== SLC25A15 Solute carrier family 25 (Mitochondrial carrier in Bos taurus [Q2KHW4] ==

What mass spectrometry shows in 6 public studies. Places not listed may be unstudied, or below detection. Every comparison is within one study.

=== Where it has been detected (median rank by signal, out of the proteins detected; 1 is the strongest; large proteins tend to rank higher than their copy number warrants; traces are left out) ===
- embryo — no. 140 of 1700 (1 study)
- 4-6 cell embryo — no. 160 of 1600 (1 study)
- 8-12 cell embryo — no. 210 of 1600 (1 study)
- kidney — no. 600 of 5200 (1 study)
- oocytes — no. 320 of 840 (1 study)
- blastocyst — no. 630 of 2200 (2 studies, 540 to 730)
- myoblasts — no. 3100 of 4800 (1 study)

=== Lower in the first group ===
- blastocyst vs 8-12 cell stage [pools of 4 in vivo-developed embryos from Holstein donor cows]: 2.8x (n=4)